**MLO2 MLO-like protein 2 in Arabidopsis thaliana**

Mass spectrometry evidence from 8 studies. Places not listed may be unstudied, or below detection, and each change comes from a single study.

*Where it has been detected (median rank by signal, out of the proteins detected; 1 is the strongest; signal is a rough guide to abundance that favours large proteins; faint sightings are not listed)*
- leaf epidermis  #2200 of 3700 (1 study)
- root  #3200 of 6200 (2 studies, 1000 to 5300)
- whole plant  #5200 of 8400 (2 studies, 4400 to 6100)

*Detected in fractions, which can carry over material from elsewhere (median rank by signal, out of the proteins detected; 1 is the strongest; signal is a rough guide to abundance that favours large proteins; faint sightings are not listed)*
- root, plasma membrane  #1200 of 4800 (1 study)

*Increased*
- pNHP1 line vs wild type — leaves of 28-day-old Arabidopsis thaliana plants — 9.6-fold (n=3)
- pNHP2 line vs wild type — leaves of 28-day-old Arabidopsis thaliana plants — 10-fold (n=3)
- nitrogen starvation vs control with nitrogen — Arabidopsis thaliana Col-0 plants — 2.1-fold (n=4)
- nitrogen starvation vs control with nitrogen, in atg5 knockout — Arabidopsis thaliana plants — 2.4-fold (n=4)
- nitrogen starvation vs control with nitrogen, in atg7 knockout — Arabidopsis thaliana plants — 2.2-fold (n=4)
- nitrogen starvation vs control with nitrogen, in atg8 nine-gene mutant — Arabidopsis thaliana plants — 2.1-fold (n=4)

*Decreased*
- Cvi-0 vs Col-0, imbibed seeds, monosomal fraction — seeds of Arabidopsis thaliana accession Cvi-0 vs seeds of Arabidopsis thaliana accession Col-0 — 4.5-fold (n=3)
- carbon starvation vs control with carbon — Arabidopsis thaliana Col-0 plants — 6.2-fold (n=4)
- carbon starvation vs control with carbon, in atg5 knockout — Arabidopsis thaliana plants — 1.7-fold (n=4)
- carbon starvation vs control with carbon, in atg7 knockout — Arabidopsis thaliana plants — 13-fold (n=4)
- carbon starvation vs control with carbon, in atg8 nine-gene mutant — Arabidopsis thaliana plants — 4.7-fold (n=4)